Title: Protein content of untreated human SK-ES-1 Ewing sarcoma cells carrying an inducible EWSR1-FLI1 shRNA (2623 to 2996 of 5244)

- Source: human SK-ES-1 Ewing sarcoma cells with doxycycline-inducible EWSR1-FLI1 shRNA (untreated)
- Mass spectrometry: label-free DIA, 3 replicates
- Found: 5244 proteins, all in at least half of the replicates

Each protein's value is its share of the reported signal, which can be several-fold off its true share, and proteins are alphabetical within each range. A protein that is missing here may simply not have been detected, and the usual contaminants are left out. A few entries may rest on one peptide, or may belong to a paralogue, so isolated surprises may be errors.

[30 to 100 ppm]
ACAP2; AFG2A; AKAP13; ARHGEF40; ARMCX3; ARRB1; ASAP1; ASF1A; ASH2L; ATAD1; ATP6V0A1; BICD2; C2CD5; C8orf33; C8orf82; CBFB; CBX8; CCNY; CDKN2AIP; CHMP2A; CHPF; CKM.
CLPTM1L; CROCC; CRYBG1; CTSA; DAGLB; DCAF7; DCK; DDX19A; DHPS; DNAH5; DNMT3A; DNPH1; EFHD1; EFHD2; EIF2B2; ELOVL5; EP400; EPM2AIP1; ESCO1; EXOSC6; FIS1; GAK.
GALM; GIPC1; GLUL; GNA11; GNL3L; GOLGA1; GOLGA3; GPX8; HELLS; HEXA; IPO11; IRF2BP1; ITGB5; JPT2; KAT7; LAMTOR1; LIN7C; MANF; MAP2K1; METTL16; METTL3; MGAT2.
MIPEP; MRPL14; MRPL17; MRPL22; MRPL3; MRPS26; MTX2; MYO1D; NAIP; NARS2; NCBP3; NCOR2; NDC1; NDUFA8; NIBAN1; NKRF; NQO2; OSTC; PCCA; PCID2; PDCD10; PFDN5.
PIN1; PIP4K2B; PLBD2; POLR1B; POLRMT; PPM1F; PPP2CA; PRCP; PRRC2B; PTDSS1; RALA; RARS2; RBBP6; REXO2; RHOG; RNASEH2A; RUFY1; SCO1; SCPEP1; SH3GLB2; SLFN11; SNX27.
SPCS1; SSU72; STOM; STRIP1; TAF1; THYN1; TMEM126A; TMEM30A; TNRC6B; TOM1; TRAPPC3; TRMT6; UBXN6; USP36; USP4; VMA21; VRK2; YES1; YY1; ZC3H18; ZC3HC1; ZNF622.
ZNHIT6.

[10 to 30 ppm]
AARS2; ACAD8; ADCY6; AFAP1; AFG2B; ALDH6A1; ANKRD11; ANLN; ANXA4; ASMTL; ASPSCR1; ATF7IP.
ATG16L1; ATP2A3; ATP2C1; ATP6AP1; BCAS2; BCKDHA; BCL11B; BPI; BRAT1; BTAF1; C9orf78; CASP3.
CCDC80; CD276; CEP290; CISD1; CLCC1; COPS7B; COX7A2; CRLF3; CRYBG3; CSNK2A1; CUEDC2; CUX1.
CWC25; CYB5R1; DCAKD; DCTN3; DCUN1D5; DDX10; DDX51; DERL2; DHFR; DIP2B; DLG1; DNAH9.
DNAJB6; DPF2; DPM3; DR1; EEFSEC; ELOA; EMC2; EMC3; ENDOG; EPN1; EPS15; ERO1A.
EXOC6B; EXOSC4; FAM171A2; FARP1; FIP1L1; FKBP9; GBA1; GCC2; GMDS; GMPPA; GNPDA2; GNPNAT1.
GPKOW; GRK2; GSK3A; GSK3B; GSPT2; GTSE1; H1-4; HMBS; ICAM1; IL1RAP; INTS7; IRF2BPL.
IRF6; ITGA5; ITK; KIF22; KIFBP; KLC2; KLC4; LAMP2; LEMD3; LRRC8C; LYPLAL1; LYRM7.
MAN2A1; MAPK14; MARCHF5; MDK; ME1; MECP2; MED4; MGA; MIA2; MON2; MPRIP; MRPL21.
MRPL9; MRPS18A; MT-ATP6; MTPN; NCBP2; NDUFA7; NGDN; NIP7; NIPBL; NMD3; NOL10; NOP10.
NUBP2; NUDT4; NUDT9; PBX2; PDE3A; PDPR; PDXK; PDYN; PFKFB3; PHAX; PHC2; PHIP.
PIGK; PIH1D1; PIK3R4; PIP4K2A; PIWIL1; PLK1; PNKP; PNPO; POGLUT3; POLA2; POLD3; PPFIA1.
PPIP5K2; PPL; PPP2R1B; PPP4R3A; PRAF2; PRIM1; PRKAA1; PRPF38A; PRTFDC1; PSMG2; PXDN; QDPR.
QKI; RAB11B; RAB34; RAB5A; RASA1; RCL1; RNF123; RPL37; RPP38; RSF1; SAMHD1; SAP30BP.
SCAF11; SCAMP2; SCP2; SEC24B; SENP3; SERPINA5; SERPINE1; SIPA1L3; SLC38A2; SLC4A1AP; SLC4A2; SLTM.
SMAD4; SMNDC1; SNX12; SPAG7; SPN; SPOUT1; SPTBN5; STK11IP; STK3; STRN4; STUB1; STX6.
SUMF2; SURF6; SYNGR2; SYNJ2; TAB1; TELO2; TEX2; TFCP2; THNSL1; THOC3; THY1; TM9SF4.
TMCO1; TMEM245; TMT1B; TMTC3; TMUB1; TOP3B; TOR1AIP2; TP53BP2; TPBG; TRIR; TRMT2A; UBE2E1.
UBE4A; UBL4A; UBL5; UBXN4; UFSP2; UIMC1; UPF2; UQCR10; UTP15; UTP25; UTP6; VAMP7.
VPS11; VPS26B; VPS28; VPS4A; WASL; WDR26; WDR44; WDR45; WDR74; WDR81; WLS; XRCC4.
ZNF512.